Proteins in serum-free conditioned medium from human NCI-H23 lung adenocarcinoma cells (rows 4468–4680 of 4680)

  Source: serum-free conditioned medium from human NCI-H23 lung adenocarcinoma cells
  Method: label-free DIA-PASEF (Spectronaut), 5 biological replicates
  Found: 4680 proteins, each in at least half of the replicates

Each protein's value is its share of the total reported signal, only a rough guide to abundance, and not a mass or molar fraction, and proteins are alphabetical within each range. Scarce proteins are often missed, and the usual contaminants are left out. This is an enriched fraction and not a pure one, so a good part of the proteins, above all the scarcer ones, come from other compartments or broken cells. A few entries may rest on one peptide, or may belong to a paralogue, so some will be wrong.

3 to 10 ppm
ABL1: usual location: cytoplasm and cytoskeleton; ADD2: usual location: cytoplasm and cytoskeleton; AKAP10: usual location: mitochondrion and membrane; AKT1: usual location: cytoplasm and nucleus; AP1AR: usual location: Golgi and late endosome; ASAP2: usual location: cytoplasm and Golgi; BAD: usual location: mitochondrion and cytoplasm; BORCS8: usual location: lysosome; CALCOCO1: usual location: cytoplasm and nucleus; CAPN7: usual location: nucleus; CASC3: usual location: cytoplasm and perinuclear region; CDC42EP4: usual location: endomembrane system and cytoplasm.
CDK8: usual location: nucleus; CLSPN: usual location: nucleus; CNOT4: usual location: cytoplasm and nucleus; COG6: usual location: Golgi; COMP: usual location: secreted and extracellular space; CWC22: usual location: nucleus; DDA1; DDX56: usual location: nucleus and nucleolus; DNAJB12: usual location: endoplasmic reticulum and nucleus; DUS2: usual location: cytoplasm and endoplasmic reticulum; DYNLT3: usual location: nucleus and cytoplasm; EFCAB14.
ERCC5: usual location: nucleus and chromosome; ERO1B: usual location: endoplasmic reticulum; FAM169A: usual location: nucleus; FIZ1: usual location: cytoplasm and nucleus; FYCO1: usual location: cytoplasmic vesicle and autophagosome; GMCL1: usual location: nucleus; GSDME: usual location: cell membrane and cytoplasm; HAX1: usual location: mitochondrion and endoplasmic reticulum; HSCB: usual location: cytoplasm and mitochondrion; ITPRID2: usual location: cytoplasm; KIF20A: usual location: Golgi and cytoplasm; LLGL2: usual location: cytoplasm.
LSG1: usual location: cytoplasm and endoplasmic reticulum; LYN: usual location: cell membrane and nucleus; LYPD6B: usual location: cell membrane; LYRM7: usual location: mitochondrion; MAEA: usual location: cytoplasm and nucleus; MAP4K4: usual location: cytoplasm; MDFIC: usual location: nucleus and nucleolus; MED15: usual location: cytoplasm and nucleus; MEN1: usual location: nucleus; METTL26; METTL2A: usual location: cytoplasm; MIPOL1.
MMUT: usual location: mitochondrion and cytoplasm; MTR: usual location: cytoplasm; NANP; NCOR2: usual location: nucleus; NDUFA5: usual location: mitochondrion; NFYA: usual location: nucleus; NLGN2: usual location: cell membrane and postsynaptic cell membrane; NMNAT1: usual location: nucleus; NTAN1: usual location: cytoplasm; OPTN: usual location: cytoplasm and perinuclear region; OSBPL11: usual location: late endosome membrane and Golgi; P2RY12: usual location: cell membrane.
PANK2: usual location: mitochondrion and nucleus; PAXBP1: usual location: nucleus; PCDHAC2: usual location: cell membrane; PDHX: usual location: mitochondrion; PDPK1/PDPK2P: usual location: cytoplasm and nucleus; PI4KB: usual location: endomembrane system and mitochondrion; PKIB; PKP4: usual location: cell junction and desmosome; PMS1: usual location: nucleus; POLR1F: usual location: nucleus and nucleolus; PPP1R14C: usual location: cytoplasm and membrane; PUS7L.
RALGAPB; RANGRF: usual location: nucleus and cytoplasm; REPIN1: usual location: nucleus and cytoplasm; RFC3: usual location: nucleus; RFX1: usual location: nucleus; RPRD2; RRP1: usual location: nucleus and nucleolus; RRP8: usual location: nucleus and nucleolus; RSRC2; RYBP: usual location: nucleus and cytoplasm; SLC31A1: usual location: cell membrane and early endosome membrane; SNIP1: usual location: nucleus.
SNX18: usual location: endomembrane system and endosome membrane; SOCS2: usual location: cytoplasm; SPATS2L: usual location: cytoplasm and nucleus; STAT2: usual location: cytoplasm and nucleus; SURF2; TCP11L1; TECR: usual location: endoplasmic reticulum; TNXA; TP53BP2: usual location: cytoplasm and perinuclear region; TSPYL5; TXNRD3: usual location: cytoplasm and nucleus; UBE2E2.
UNC93B1: usual location: endoplasmic reticulum and endosome; UROC1; USP48: usual location: cytoplasm and nucleus; UTP6: usual location: nucleus and nucleolus; VPS50: usual location: recycling endosome and membrane; WDR91: usual location: early endosome membrane and late endosome membrane; WIPI1: usual location: Golgi and endosome; YIPF5: usual location: endoplasmic reticulum and Golgi; YY1: usual location: nucleus; ZC3H8: usual location: nucleus; ZMPSTE24: usual location: endoplasmic reticulum and nucleus; ZNF687: usual location: cytoplasm and nucleus.

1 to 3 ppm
ABITRAM: usual location: nucleus and cell projection; ACOX1: usual location: peroxisome; ADGRA3: usual location: membrane; APC: usual location: cell junction and adherens junction; ARID1B: usual location: nucleus; ARK2N: usual location: nucleus; ARL6IP4: usual location: nucleus and nucleolus; ATP6V0D1: usual location: membrane and lysosome; BMP7: usual location: secreted; C2orf15; CAMLG: usual location: endoplasmic reticulum; CAVIN3: usual location: cytoplasm and membrane; CCDC134: usual location: endoplasmic reticulum and secreted; CCNL1: usual location: nucleus and nucleoplasm; CDK6: usual location: cytoplasm and nucleus; CEACAM1: usual location: cell membrane and lateral cell membrane; CELF1: usual location: nucleus and cytoplasm; COL26A1: usual location: secreted and extracellular space; COQ9: usual location: mitochondrion; CRISPLD1: usual location: secreted.
CTIF: usual location: cytoplasm and perinuclear region; CTSO: usual location: lysosome; CXCL16: usual location: cell membrane and secreted; DDX24: usual location: cytoplasm and nucleus; DDX51: usual location: nucleus and nucleolus; DNMT3A: usual location: nucleus and chromosome; DPP4: usual location: secreted and cell membrane; DUS1L: usual location: cytoplasm and nucleus; EP300: usual location: cytoplasm and nucleus; EP400: usual location: nucleus; ERCC6: usual location: nucleus; EXTL3: usual location: endoplasmic reticulum and Golgi; FCHSD1: usual location: cytoplasm and perikaryon; GIPC3; GOLGA2: usual location: Golgi and endoplasmic reticulum; GPBP1L1: usual location: nucleus; HAUS5: usual location: cytoplasm and cytoskeleton; HIP1R: usual location: cytoplasm and perinuclear region; HIRIP3: usual location: nucleus; IRF2BP1: usual location: nucleus.
ITPK1; KANSL3: usual location: nucleus and mitochondrion; KIAA1671; KLC4: usual location: cytoplasm and cytoskeleton; LAYN: usual location: membrane; LEPROT: usual location: Golgi and endosome membrane; LIMD2: usual location: cytoplasm and nucleus; LPIN1: usual location: cytoplasm and cytosol; LRRN1: usual location: membrane; MARK2: usual location: cell membrane and cytoplasm; MIF4GD: usual location: cytoplasm and nucleus; MON1B; MRPL19: usual location: mitochondrion; NCAM2: usual location: cell membrane; NDUFA2: usual location: mitochondrion; NHS: usual location: apical cell membrane and cell projection; NR3C1: usual location: cytoplasm and nucleus; OXR1: usual location: mitochondrion; PLCD3: usual location: membrane and cytoplasm; PNO1: usual location: nucleus and nucleolus.
POC1A: usual location: cytoplasm and cytoskeleton; PPP2R2D: usual location: cytoplasm; PRKAG2; PSMC3IP: usual location: nucleus; QSER1: usual location: chromosome; RBM45: usual location: cytoplasm and nucleus; RCOR3: usual location: nucleus; RDH13: usual location: mitochondrion; RFX5: usual location: nucleus; RGPD8/RGPD5; RIN1: usual location: cytoplasm and membrane; RPS19BP1: usual location: nucleus and nucleolus; RTL8C; SAMD1: usual location: nucleus and chromosome; SCAMP2: usual location: Golgi and recycling endosome membrane; SCRN3; SLC19A3: usual location: membrane; SLC1A4: usual location: membrane and melanosome; SRP19: usual location: cytoplasm and nucleus; STK38L: usual location: cytoplasm and cytoskeleton.
SULF2: usual location: endoplasmic reticulum and Golgi; TAF6: usual location: nucleus; TARS2: usual location: mitochondrion; TAX1BP1: usual location: cytoplasm and mitochondrion; TCF12: usual location: nucleus; TFIP11: usual location: cytoplasm and nucleus; TIMM50: usual location: mitochondrion and nucleus; TRMT1L: usual location: nucleus and nucleolus; TSPAN9: usual location: membrane; TTC33; TTYH3: usual location: cell membrane; UBR2: usual location: nucleus and chromosome; UPF2: usual location: cytoplasm and perinuclear region; WASHC2C: usual location: early endosome membrane and cell membrane; ZCCHC9: usual location: nucleus and nucleolus; ZEB1: usual location: nucleus; ZFAND5: usual location: cytoplasm; ZGPAT: usual location: nucleus; ZNF45: usual location: nucleus; ZNF579: usual location: nucleus.
ZNF644: usual location: nucleus; ZNF660: usual location: nucleus.

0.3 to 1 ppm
ATP5PD: usual location: mitochondrion; RIOK2: usual location: cytoplasm; TPST2: usual location: Golgi.